== Bos taurus MGP, Matrix Gla protein ==

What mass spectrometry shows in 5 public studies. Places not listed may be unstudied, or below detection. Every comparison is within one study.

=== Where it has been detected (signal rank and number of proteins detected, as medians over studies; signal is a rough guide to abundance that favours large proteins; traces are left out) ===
long bone — rank 23 of 90 (1 study)

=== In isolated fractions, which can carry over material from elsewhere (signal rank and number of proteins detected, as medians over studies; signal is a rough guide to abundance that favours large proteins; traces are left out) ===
bone, guanidine HCl extract — rank 20 of 620 (1 study)
bone, hydroxylamine extract of residue — rank 14 of 290 (1 study)
bone, hydroxylamine extract — rank 22 of 410 (1 study)
articular cartilage, culture medium — rank 28 of 470 (1 study)
ovarian cortex, decellularized extracellular matrix — rank 70 of 1900 (1 study)
ovarian medulla, decellularized extracellular matrix — rank 97 of 2200 (1 study)
blood serum, filter-retained particles — rank 74 of 1100 (1 study)
oviduct, decellularized extracellular matrix — rank 180 of 2500 (1 study)
endometrium, decellularized extracellular matrix — rank 320 of 1900 (1 study)

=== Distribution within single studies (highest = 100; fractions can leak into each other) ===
ovarian cortex decellularized extracellular matrix 100, ovarian medulla decellularized extracellular matrix 72, oviduct decellularized extracellular matrix 24, endometrium decellularized extracellular matrix 11

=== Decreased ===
TNFα/IL-6/sIL-6R cytokines vs untreated — culture medium of knee articular cartilage explants from 1-2-week-old calves — 4.9x (n=3)
mechanical injury vs uninjured — culture medium of knee articular cartilage explants from 1-2-week-old calves — 1.6x (n=3)
injury plus cytokines vs untreated — culture medium of knee articular cartilage explants from 1-2-week-old calves — 2.5x (n=3)
dexamethasone vs untreated — culture medium of knee articular cartilage explants from 1-2-week-old calves — 2.1x (n=3)